== Homo sapiens ZNF841 (Zinc finger protein 841) ==

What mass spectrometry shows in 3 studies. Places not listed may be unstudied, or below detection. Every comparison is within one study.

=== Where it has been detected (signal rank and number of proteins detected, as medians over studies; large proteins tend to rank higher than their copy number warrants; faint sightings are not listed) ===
* microglia | rank 4700 of 7200 (1 study)

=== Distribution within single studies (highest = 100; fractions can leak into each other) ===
* 697 cells 100, Kasumi-9 cells 99, HAL-01 cells 98, COG-LL-402h cells 95, down to COG-LL-332h cells 20

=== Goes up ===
* hypoxia vs normoxia, both at pH 7.4, in human SW1222 colorectal cancer cells: quantified only in hypoxia pH 7.4 (n=3)